== Caenorhabditis elegans sas-5, Spindle assembly abnormal protein 5 ==

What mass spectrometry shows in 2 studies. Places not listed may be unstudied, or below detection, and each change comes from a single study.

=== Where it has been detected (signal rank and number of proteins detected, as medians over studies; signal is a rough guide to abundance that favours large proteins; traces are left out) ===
* whole organism	no. 3100 of 4500 (1 study)

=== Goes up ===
* 1-day-old adult Caenorhabditis elegans wild-type worms; cisplatin (300 ug/ml, 6 h) vs untreated: 1.4-fold (n=4)
* 1-day-old adult Caenorhabditis elegans sek-1 mutant worms; cisplatin (300 ug/ml, 6 h) vs untreated, in sek-1 mutants: 1.4-fold (n=4)